LOC107955098 (Pectinesterase) in Gossypium hirsutum [A0A1U8P5A9]

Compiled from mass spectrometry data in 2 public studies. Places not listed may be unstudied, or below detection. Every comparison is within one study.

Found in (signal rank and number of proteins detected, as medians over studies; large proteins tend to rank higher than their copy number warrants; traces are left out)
mature pollen | no. 340 of 4400 (1 study)
pollen | no. 500 of 810 (1 study)
pollen, binucleate microspore stage | no. 2000 of 4500 (1 study)
pollen, tetrad stage | no. 3100 of 4400 (1 study)